**PP_3528 (Putative aliphatic sulfonates-binding protein) in Pseudomonas putida**

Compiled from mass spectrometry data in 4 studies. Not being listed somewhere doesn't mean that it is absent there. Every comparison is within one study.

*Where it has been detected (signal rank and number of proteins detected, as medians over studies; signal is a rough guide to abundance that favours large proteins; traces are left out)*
cultured cells	#1300 of 1900 (1 study)

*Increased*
cells of engineered Pseudomonas putida KT2440 strains | high sugar mixture vs glucose minimal medium, evolved strain LSM1 | 7.9x (n=4)
Pseudomonas putida KT2440 cells | 50 uM PQQ vs DMSO, start-phase culture | 1.7x (n=4)

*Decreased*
Pseudomonas putida KT2440 strain HGL0638 cultured in M9 glucose medium | isoprenol vs no isoprenol | 2.5x (n=3)
Pseudomonas putida KT2440 strain HGL0640 cultured in M9 glucose medium | isoprenol vs no isoprenol | quantified only in 0640 no isoprenol (n=3)
Pseudomonas putida KT2440 engineered strain 2595 | 48 h vs 8 h in tubes | quantified only in tube 8 h (n=3)